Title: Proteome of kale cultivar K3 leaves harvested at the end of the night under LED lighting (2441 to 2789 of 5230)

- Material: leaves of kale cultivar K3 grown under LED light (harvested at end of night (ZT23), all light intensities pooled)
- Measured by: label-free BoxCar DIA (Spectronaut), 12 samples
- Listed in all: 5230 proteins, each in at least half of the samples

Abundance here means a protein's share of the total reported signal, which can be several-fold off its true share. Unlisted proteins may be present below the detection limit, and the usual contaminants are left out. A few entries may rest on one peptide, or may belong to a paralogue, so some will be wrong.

gene_or_accession	description	amount (ppm)
A0A0D3AW42	AAA domain-containing protein	31
A0A0D3A585	TPR_REGION domain-containing protein	31
A0A0D3DYF2	Photosystem I subunit O	31
A0A0D3AQQ4	Lon N-terminal domain-containing protein	31
A0A0D3BYD5	Glutaredoxin-dependent peroxiredoxin	31
A0A0D3AUX5	HABP4_PAI-RBP1 domain-containing protein	31
A0A0D3ALC7	Ubiquitin-like domain-containing protein	31
A0A0D3AZW2	Anthranilate synthase	31
A0A0D3ACH7	Protein kinase domain-containing protein	31
A0A0D3DSW6	UMP pyrophosphorylase	31
A0A0D3BXL6	HMA domain-containing protein	31
A0A0D3DZM0	Cytochrome P450	31
A0A0D3C2S9	AAA domain-containing protein	30
NBP35	Cytosolic Fe-S cluster assembly factor NBP35	30
A0A0D3CZA0	Methyltransf_11 domain-containing protein	30
A0A0D3BB02	2,4-dienoyl-CoA reductase [(3E)-enoyl-CoA-producing]	30
A0A0D3BYY1	PG_binding_1 domain-containing protein	30
A0A0D3E7A3	Nudix hydrolase domain-containing protein	30
A0A0D3DDB5	LRRNT_2 domain-containing protein	30
A0A0D3B824	TPR_REGION domain-containing protein	30
A0A0D3D7Q5	Helicase ATP-binding domain-containing protein	30
A0A0D3D914	Ycf3-interacting protein 1, chloroplastic	30
A0A0D3BD28	Aldedh domain-containing protein	30
A0A0D3D289	Shikimate O-hydroxycinnamoyltransferase	30
A0A0D3A5U8	DUF538 domain-containing protein	30
A0A0D3ANP5	Urease	30
A0A0D3BWI9	4-hydroxy-tetrahydrodipicolinate synthase	30
A0A0D3C4M2	PHD-type domain-containing protein	30
A0A0D3B6U5	3-phosphoshikimate 1-carboxyvinyltransferase	30
A0A0D3D217	Phosphoribulokinase/uridine kinase domain-containing protein	30
A0A0D3EDB2	AP-2 complex subunit alpha	30
A0A0D3B9U0	TPR_REGION domain-containing protein	30
A0A0D3C7Q8	Uncharacterized protein	30
A0A0D3D7Z0	Uncharacterized protein	30
A0A0D3DU71	Ketol-acid reductoisomerase	30
A0A0D3DD33	Probable 6-phosphogluconolactonase	30
A0A0D3AUF2	Lipase_GDSL domain-containing protein	30
A0A0D3D441	RING-type domain-containing protein	30
A0A0D3DFI6	Dihydroorotase	30
A0A0D3BE15	L-ascorbate peroxidase	30
A0A0D3AHL7	TPM_phosphatase domain-containing protein	30
A0A0D3CRQ7	W2 domain-containing protein	30
A0A0D3CQA2	Coatomer subunit beta'	30
A0A0D3D0I8	Phosphopyruvate hydratase	30
A0A0D3CT28	BIG2 domain-containing protein	30
A0A0D3A5V9	HATPase_c domain-containing protein	30
A0A0D3B931	Mitochondrial carrier protein	30
A0A0D3A828	60S ribosomal protein L27	29
A0A0D3CJ11	T-complex protein 1 subunit delta	29
A0A0D3DWB9	Clathrin light chain	29
A0A0D3DHL4	CBS domain-containing protein	29
A0A0D3A8N2	Tetraspanin-3	29
A0A0D3CEI8	Methyltransferase	29
A0A0D3B7Y4	Protein phosphatase methylesterase 1	29
A0A0D3DS84	TYR_PHOSPHATASE_2 domain-containing protein	29
A0A0D3CFR1	RRM domain-containing protein	29
A0A0D3C5V0	Ferritin	29
A0A0D3B3N9	CS domain-containing protein	29
A0A0D3DSW4	Aldo_ket_red domain-containing protein	29
A0A0D3A8J2	Rieske domain-containing protein	29
A0A0D3DDQ9	ADP-ribosylation factor-like protein 8A	29
A0A0D3DBS9	Gnk2-homologous domain-containing protein	29
A0A0D3D8J5	Nuclear pore complex protein NUP205	29
A0A0D3ARX5	Phosphoribulokinase/uridine kinase domain-containing protein	29
A0A0D3CNY0	Protein DETOXIFICATION	29
A0A0D3CUT2	Uncharacterized protein	29
A0A0D3BBK7	MAR-binding filament-like protein 1-1	29
A0A0D3DRA4	Uncharacterized protein	29
A0A0D3C8C7	11S globulin	29
A0A0D3BNY6	tRNA-binding domain-containing protein	29
A0A0D3DK64	Lipase_3 domain-containing protein	29
A0A0D3D9H5	RimM N-terminal domain-containing protein	29
A0A0D3EDV0	Galactinol--sucrose galactosyltransferase	29
A0A0D3CBT0	WD_REPEATS_REGION domain-containing protein	29
A0A0D3BMX9	Lactamase_B domain-containing protein	29
A0A0D3C3U7	acetyl-CoA C-acyltransferase	29
A0A0D3CZ08	30S ribosomal protein 3, chloroplastic	29
A0A0D3EDK0	Homoserine dehydrogenase	29
A0A0D3DBG1	BPL/LPL catalytic domain-containing protein	29
A0A0D3B662	F-box domain-containing protein	29
A0A0D3AJM9	anthranilate phosphoribosyltransferase	29
A0A0D3CSW8	Ubiquitin receptor RAD23	29
A0A0D3DG25	Clp R domain-containing protein	29
A0A0D3AEW3	60S ribosomal protein L35	28
A0A0D3DUS8	Remorin C-terminal domain-containing protein	28
A0A0D3CBH0	PKS_KS domain-containing protein	28
A0A0D3CCE7	RRM domain-containing protein	28
A0A0D3A231	V-type proton ATPase subunit H	28
A0A0D3DWN7	Pyruvate carboxyltransferase domain-containing protein	28
A0A0D3BUL0	Argonaute 4	28
A0A0D3EG41	Oxidored_q6 domain-containing protein	28
A0A0D3A6Y4	Protochlorophyllide reductase	28
A0A0D3AG17	Hexosyltransferase	28
A0A0D3A3L5	Aspartyl-tRNA synthetase	28
A0A0D3DV62	PMEI domain-containing protein	28
A0A0D3BK01	Nucleolar protein 6	28
A0A0D3BBE5	PKS_ER domain-containing protein	28
A0A0D3D188	O-methyltransferase domain-containing protein	28
A0A0D3CP94	DNA-binding protein At1g48610	28
A0A0D3BET0	14_3_3 domain-containing protein	28
A0A0D3DR39	PABS domain-containing protein	28
A0A0D3CYQ2	Signal recognition particle subunit SRP72	28
A0A0D3AF20	Phosphoinositide phospholipase C	28
A0A0D3DX89	Uncharacterized protein	28
A0A0D3C0W4	Chloride channel protein	28
A0A0D2ZSM4	ZF-HD dimerization-type domain-containing protein	28
A0A0D3CWQ6	Glycerophosphodiester phosphodiesterase	28
A0A0D3AIM6	GRAM domain-containing protein	28
A0A0D3DE87	1-deoxy-D-xylulose-5-phosphate synthase	28
A0A0D3BNP5	Pectin acetylesterase	28
A0A0D3B1S4	ATP-diphosphatase	28
A0A0D3BJT6	N-acetyltransferase domain-containing protein	28
A0A0D3EA26	Retrotrans_gag domain-containing protein	28
A0A0D3DH25	Translation initiation factor IF-3	28
A0A0D3CCR6	Nfu_N domain-containing protein	28
A0A0D3CTI4	CBS domain-containing protein	28
A0A0D3BQ71	Remorin C-terminal domain-containing protein	28
A0A0D3E455	PCI domain-containing protein	28
A0A0D3EEU7	Glutathione transferase	27
A0A0D3BVX9	No apical meristem-associated C-terminal domain-containing protein	27
A0A0D3ADS7	LsmAD domain-containing protein	27
A0A0D3CAH7	WD_REPEATS_REGION domain-containing protein	27
A0A0D3BF46	D-fructose-1,6-bisphosphate 1-phosphohydrolase	27
A0A0D3D8V5	Nuclear cap-binding protein subunit 2	27
A0A0D3C853	H15 domain-containing protein	27
A0A0D3DC90	BCNT-C domain-containing protein	27
A0A0D3A2S6	ADP-ribosylation factor 1	27
A0A0D3EI50	Exocyst subunit Exo70 family protein	27
A0A0D3DHN9	Glucan endo-1,3-beta-D-glucosidase	27
A0A0D3ADG3	Lectin_legB domain-containing protein	27
A0A0D3B0M0	EngB-type G domain-containing protein	27
A0A0D3DZR9	Rhodanese domain-containing protein	27
A0A0D3BQX6	Gb3_synth domain-containing protein	27
A0A0D3AFC1	Shikimate dehydrogenase	27
A0A0D3CSQ5	Aminotran_1_2 domain-containing protein	27
A0A0D3EC30	60S acidic ribosomal protein P3	27
A0A0D3BDH4	aconitate hydratase	27
A0A0D3AEK1	Superoxide dismutase	27
A0A0D3AAU3	Dolichyl-diphosphooligosaccharide--protein glycosyltransferase subunit 3B	27
A0A0D3EGA5	Uncharacterized protein	27
A0A0D3DCG3	Seryl-tRNA synthetase	27
A0A0D3D9L0	Arf-GAP domain-containing protein	27
A0A0D3BND3	FCP1 homology domain-containing protein	27
A0A0D3DY94	LRRcap domain-containing protein	27
A0A0D3DN62	Proton pump-interactor 1	27
A0A0D3BQE0	Eukaryotic translation initiation factor 3 subunit F	27
A0A0D3DKM2	IST1-like protein	27
A0A0D3CYE9	Methionyl-tRNA formyltransferase	27
A0A0D3A630	Phytocyanin domain-containing protein	27
A0A0D3EGM4	PCI domain-containing protein	27
A0A0D3DE72	UBX domain-containing protein	27
A0A0D3AIY1	Translocon-associated protein subunit beta	27
A0A0D3AZS7	Translocase of chloroplast	27
A0A0D3A261	AA_TRNA_LIGASE_II domain-containing protein	27
A0A0D2ZQ96	Uncharacterized protein	27
A0A0D3B1J4	RRM domain-containing protein	27
A0A0D3CBG8	Flavin-containing monooxygenase	27
A0A0D3AV90	NAD(P)H dehydrogenase subunit CRR3, chloroplastic	27
A0A0D3AK59	Uncharacterized protein	27
A0A0D3B343	Asparagine--tRNA ligase	27
A0A0D3CNE3	Alpha-dioxygenase 1	27
A0A0D3CTJ4	Uncharacterized protein	27
A0A0D3CZE6	PHB domain-containing protein	27
A0A0D3B207	PAP_fibrillin domain-containing protein	27
A0A0D3C8P5	Calreticulin	26
A0A0D3AEG6	40S ribosomal protein S14	26
A0A0D3C692	Ribose-phosphate diphosphokinase	26
A0A0D3AMF4	Cytochrome b5 heme-binding domain-containing protein	26
A0A0D3DQJ3	Alba domain-containing protein	26
A0A0D3DJL7	ResB-like domain-containing protein	26
A0A0D3EHT3	Uncharacterized protein	26
A0A0D3D585	Protein kinase domain-containing protein	26
A0A0D3A6G0	ABC transporter B family member 2	26
A0A0D3AF45	Small nuclear ribonucleoprotein Sm D1	26
A0A0D2ZYR2	DHHA1 domain-containing protein	26
A0A0D3AJW3	Peptidylprolyl isomerase	26
A0A0D3AIU3	Peptidylprolyl isomerase	26
A0A0D3BBN6	TCTP domain-containing protein	26
A0A0D3DYC5	Amidase domain-containing protein	26
A0A0D3BUR7	Outer envelope pore protein 24, chloroplastic	26
A0A0D3C8G5	Epimerase domain-containing protein	26
A0A0D3CYK6	HEAT repeat-containing protein 5B	26
A0A0D3DZ65	Methylcrotonoyl-CoA carboxylase subunit alpha, mitochondrial	26
A0A0D3E489	DEK_C domain-containing protein	26
A0A0D3AG56	Mitochondrial outer membrane protein porin 1	26
A0A0D3BEY2	ABC1 domain-containing protein	26
A0A0D3BD20	3-hydroxyisobutyryl-CoA hydrolase	26
A0A0D3BJE3	Ribonucleoside-diphosphate reductase	26
A0A0D3E1W7	1-deoxy-D-xylulose-5-phosphate reductoisomerase	26
A0A0D3BNW3	Reticulon-like protein	26
A0A0D3A6W8	Usp domain-containing protein	26
A0A0D3A176	Formamidase	26
A0A0D3D1L3	all-trans-nonaprenyl-diphosphate synthase [geranylgeranyl-diphosphatespecific]	26
A0A0D2ZVI9	Protein kinase domain-containing protein	26
A0A0D3A6L8	COP9 signalosome complex subunit 6	26
A0A0D3E0V4	60S ribosomal protein L13a	26
A0A0D3CJ31	WD_REPEATS_REGION domain-containing protein	26
A0A0D3E603	Stromal processing peptidase, chloroplastic	26
A0A0D3C648	Cysteine synthase	26
A0A0D3AFK7	Tryptophanyl-tRNA synthetase	26
A0A0D3B411	Clp R domain-containing protein	26
A0A0D3BUE8	Sec23/Sec24 trunk domain-containing protein	26
A0A0D3EDU0	Uncharacterized protein	26
A0A0D3DHC4	L-ascorbate peroxidase	26
A0A0D3AWT9	Thiolase C-terminal domain-containing protein	26
A0A0D3DDA5	XS domain-containing protein	26
A0A0D3C110	Acetyl-coenzyme A synthetase	26
A0A0D3EFB4	U-box domain-containing protein	26
A0A0D3CAW0	Mannosyltransferase	26
A0A0D2ZRQ9	Str_synth domain-containing protein	26
A0A0D3AQY6	Uncharacterized protein	26
A0A0D3BD26	LRRNT_2 domain-containing protein	26
A0A0D3A4A6	Carotenoid cleavage dioxygenase 4	26
A0A0D3C4W8	Neutral ceramidase	26
A0A0D3ALS6	4-hydroxy-4-methyl-2-oxoglutarate aldolase	26
A0A0D3DYQ5	Fe2OG dioxygenase domain-containing protein	26
A0A0D3E420	Serine/threonine-protein phosphatase	26
A0A0D3BYS1	Protein transport protein SEC23	26
A0A0D3C2I5	Superoxide dismutase	26
A0A0D3E964	Glycerophosphodiester phosphodiesterase	26
A0A0D3C2G0	Carboxypeptidase	26
A0A0D3EFG3	Pyrroline-5-carboxylate reductase	26
A0A0D3C6T9	Cyclic nucleotide-binding domain-containing protein	26
A0A0D3DES4	SH3 domain-containing protein	26
A0A0D3E114	Nop domain-containing protein	25
A0A0D3BG05	WD_REPEATS_REGION domain-containing protein	25
A0A0D3AXI4	UMP-CMP kinase	25
A0A0D3AVM0	Signal peptide peptidase	25
A0A0D3AB38	Glycoside hydrolase family 31 N-terminal domain-containing protein	25
A0A0D3BTW0	3-oxoacyl-[acyl-carrier-protein] reductase	25
A0A0D3A4V0	Riboflavin kinase	25
A0A0D3D8T0	Acid phosphatase	25
A0A0D3A234	G-patch domain-containing protein	25
A0A0D3BWN2	Peptidylprolyl isomerase	25
A0A0D3DZJ4	AA_permease_C domain-containing protein	25
A0A0D3B879	PGR5-like protein 1A, chloroplastic	25
A0A0D3CLI8	Heme-binding-like protein At3g10130, chloroplastic	25
A0A0D3A637	ThiF domain-containing protein	25
A0A0D3A2I0	La protein 1	25
A0A0D3C445	cobW domain-containing protein	25
A0A0D3E832	NADH:ubiquinone reductase (non-electrogenic)	25
A0A0D3B265	beta-glucosidase	25
A0A0D3BIS3	Alba domain-containing protein	25
A0A0D3CCI9	VTT domain-containing protein	25
A0A0D3AC83	AAA domain-containing protein	25
A0A0D3CTN5	Diaminopimelate epimerase	25
A0A0D3DAK9	YccV-like domain-containing protein	25
A0A0D3AR40	Exocyst complex component EXOC2/Sec5 N-terminal domain-containing protein	25
A0A0D3DX98	Nucleoporin Nup133/Nup155-like N-terminal domain-containing protein	25
A0A0D3DKE0	C2 NT-type domain-containing protein	25
A0A0D3CD27	CobW C-terminal domain-containing protein	25
A0A0D3BJ76	SSD domain-containing protein	25
A0A0D3D210	Glycerol kinase	25
A0A0D3EG16	EF1_GNE domain-containing protein	25
A0A0D3AN56	Uncharacterized protein	25
A0A0D3B4R9	Auxin-repressed protein	25
A0A0D3C8D7	Cation_ATPase_N domain-containing protein	25
A0A0D3CK02	Exonuclease domain-containing protein	25
A0A0D3AAU2	J domain-containing protein	25
A0A0D3DJA5	3-oxoacyl-[acyl-carrier-protein] reductase	25
A0A0D3DRC8	AB hydrolase-1 domain-containing protein	25
A0A0D3ECM7	MFS domain-containing protein	25
A0A0D3A6L1	RGS1-HXK1-interacting protein 1	25
A0A0D3C8G4	Vacuolar protein sorting-associated protein 41 homolog	25
A0A0D3A6F6	Glucose-6-phosphate 1-epimerase	25
A0A0D3C2C9	LEA_2 domain-containing protein	25
A0A0D3CFZ1	non-specific serine/threonine protein kinase	25
A0A0D3DJ45	Tr-type G domain-containing protein	25
A0A0D3AM65	Trafficking protein particle complex subunit 11 domain-containing protein	25
A0A0D3DEQ5	Arf-GAP domain-containing protein	25
A0A0D3B1Y5	Peptidylprolyl isomerase	25
A0A0D3CUM4	RNA helicase	25
A0A0D3A7P1	Fe2OG dioxygenase domain-containing protein	25
A0A0D3E1H3	Squalene monooxygenase	25
A0A0D3AF94	Thioredoxin domain-containing protein	25
A0A0D3CAF9	Clu domain-containing protein	25
A0A0D3E746	Nucleoside diphosphate kinase	25
A0A0D3BB70	RNA helicase	25
A0A0D3C8S1	Epimerase domain-containing protein	25
A0A0D3CJ69	3,4-dihydroxy-2-butanone kinase	25
A0A0D3DNG4	Succinate dehydrogenase subunit 6, mitochondrial	25
A0A0D3AL09	UBC core domain-containing protein	25
A0A0D2ZS62	Ribosomal RNA-processing protein 40	25
A0A0D3A5P0	non-specific serine/threonine protein kinase	25
A0A0D2ZTY4	Glutathione transferase	25
A0A0D3B125	Aspartokinase	24
A0A0D3DQ29	D-3-phosphoglycerate dehydrogenase	24
A0A0D3EEQ1	TPT domain-containing protein	24
A0A0D3CWX9	Nascent polypeptide-associated complex subunit beta	24
A0A0D3D064	PKS_ER domain-containing protein	24
A0A0D3B9G4	Histidine--tRNA ligase	24
A0A0D2ZRR8	ATP-dependent DNA helicase	24
A0A0D3CML4	Xaa-Pro aminopeptidase P	24
A0A0D3BR99	Thioredoxin domain-containing protein	24
A0A0D3ECJ9	AAA domain-containing protein	24
A0A0D3AAB3	CYCLIN domain-containing protein	24
A0A0D3DV57	Sinigrinase	24
A0A0D3ECC9	Malate dehydrogenase	24
A0A0D3CMB7	Pentacotripeptide-repeat region of PRORP domain-containing protein	24
A0A0D3D8E3	Protein phosphatase	24
A0A0D3A318	MI domain-containing protein	24
A0A0D3B3Y6	Protein LOW PSII ACCUMULATION 2, chloroplastic	24
A0A0D3BYX5	Methionyl-tRNA synthetase	24
A0A0D3DWF6	Profilin	24
A0A0D3AC80	Delta(24)-sterol reductase	24
A0A0D3DY61	glutathione transferase	24
A0A0D3DG42	Cytochrome b561 domain-containing protein	24
A0A0D3DTU3	RNA polymerase subunit H/Rpb5 C-terminal domain-containing protein	24
A0A0D3C9T1	PB1 domain-containing protein	24
A0A0D3AXA4	40S ribosomal protein S21	24
A0A0D3C973	Transmembrane 9 superfamily member	24
A0A0D3BHM9	Uncharacterized protein	24
A0A0D3CMC0	Chromatin-remodeling complex ATPase	24
A0A0D3E5G6	GST C-terminal domain-containing protein	24
A0A0D3BWW9	BED-type domain-containing protein	24
A0A0D3A8T7	CAAD domain-containing protein	24
A0A0D3AYX0	NPH3 domain-containing protein	24
A0A0D3BG19	NAC domain-containing protein	24
A0A0D3A110	Inositol-3-phosphate synthase	24
A0A0D3DGI2	Uncharacterized protein	24
A0A0D3D9W0	Cysteine proteinase inhibitor	24
A0A0D3DUU2	Aquaporin	24
A0A0D3CQG9	WD_REPEATS_REGION domain-containing protein	24
A0A0D3DI78	Xyloglucan endotransglucosylase/hydrolase	24
A0A0D3AHY6	Cytokinin riboside 5'-monophosphate phosphoribohydrolase	24
A0A0D3EFT8	Aspartate kinase	24
A0A0D3ALC1	Hflx-type G domain-containing protein	24
A0A0D3CND1	Usp domain-containing protein	24
A0A0D3A4X4	DNA-directed RNA polymerase subunit beta	24
A0A0D3DYB5	3Beta_HSD domain-containing protein	24
A0A0D3BMQ6	Protein kinase domain-containing protein	24
A0A0D3EGW2	Carboxypeptidase	24
A0A0D3C889	Glycosyltransferase	24
A0A0D3ECY0	RRM domain-containing protein	24
A0A0D3ANQ7	3-oxoacyl-[acyl-carrier-protein] reductase	24
A0A0D3AL23	DNA-directed RNA polymerase subunit	24
A0A0D3B4Y2	Coatomer subunit epsilon	24
A0A0D2ZWP0	Disease resistance R13L4/SHOC-2-like LRR domain-containing protein	24
A0A0D3A220	Glyco_hyd_65N_2 domain-containing protein	24
A0A0D3A116	Large ribosomal subunit protein uL23m	24
A0A0D2ZSK5	AB hydrolase-1 domain-containing protein	24
A0A0D3B8J1	Leucyl-tRNA synthetase	24
A0A0D3A8V7	Bacterial surface antigen (D15) domain-containing protein	24
A0A0D3A2A3	Eukaryotic translation initiation factor 3 subunit K	24
A0A0D3AHC1	GOLD domain-containing protein	24
A0A0D3CT05	Thioredoxin domain-containing protein	23
A0A0D3A235	Glycosyltransferase	23
A0A0D3C702	60S acidic ribosomal protein P1	23
A0A0D3CRA3	WD_REPEATS_REGION domain-containing protein	23